Title: UBE2O (Ubiquitin conjugating enzyme E2 O) in Sus scrofa

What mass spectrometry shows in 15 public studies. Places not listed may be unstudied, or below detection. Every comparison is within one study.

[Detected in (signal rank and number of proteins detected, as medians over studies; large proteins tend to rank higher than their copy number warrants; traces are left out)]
• cerebral cortex [#880 of 4600 (1 study)]
• caudate nucleus [#1100 of 5100 (1 study)]
• peripheral blood mononuclear cells [#920 of 2800 (1 study)]
• pituitary gland [#1600 of 6400 (1 study)]
• oocytes [#900 of 1700 (1 study)]
• anterior pituitary cells [#2000 of 6400 (1 study)]
• right ventricle [#1800 of 5000 (1 study)]
• right atrium [#1900 of 5200 (1 study)]
• left ventricle [#1900 of 5000 (1 study)]
• left atrium [#2000 of 5200 (1 study)]
• lung [#2400 of 6100 (1 study)]
• liver [#2500 of 5600 (1 study)]
• endometrium [#2400 of 5100 (1 study)]
• lung [#2500 of 4600 (1 study)]
• pancreatic ductal organoids [#3400 of 8300 (1 study)]
• heart left ventricle [#2300 of 3500 (1 study)]
• pancreas [#3100 of 6500 (2 studies, 3000 to 3200)]

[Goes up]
• longissimus dorsi muscle of small-body Lijiang pigs | 6 months vs 0 months old, small-body Lijiang pigs | 1.6x (n=3)